GTF2E2 (Transcription initiation factor IIE subunit beta) in Sus scrofa [F1RX65]

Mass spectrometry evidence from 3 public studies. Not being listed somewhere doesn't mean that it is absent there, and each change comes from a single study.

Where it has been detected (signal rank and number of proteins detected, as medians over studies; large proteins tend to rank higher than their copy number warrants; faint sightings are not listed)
- granulosa cells — rank 2500 of 4300 (1 study)
- pancreas — rank 4000 of 6000 (1 study)
- pancreatic ductal organoids — rank 5300 of 8300 (1 study)